== CHLRE_16g662600v5 (Uncharacterized protein), Chlamydomonas reinhardtii ==

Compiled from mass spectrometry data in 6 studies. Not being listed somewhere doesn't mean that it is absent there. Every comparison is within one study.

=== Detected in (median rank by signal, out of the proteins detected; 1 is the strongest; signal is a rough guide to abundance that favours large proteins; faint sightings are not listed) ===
- cultured cells — #1200 of 3200 (6 studies, 760 to 2800)

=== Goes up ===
- Chlamydomonas reinhardtii CC-4349 cells grown photoautotrophically | very low CO2 (24 h) vs high CO2, in wild type | 2.1-fold (n=6)
- Chlamydomonas reinhardtii CC-4349 cells grown photoautotrophically | very low CO2 (24 h) vs high CO2, in CP12 deletion mutant | 2.8-fold (n=6)

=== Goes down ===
- Chlamydomonas reinhardtii cells grown in TAP medium in the dark | raif1 mutant vs wild type | 3.2-fold (n=2)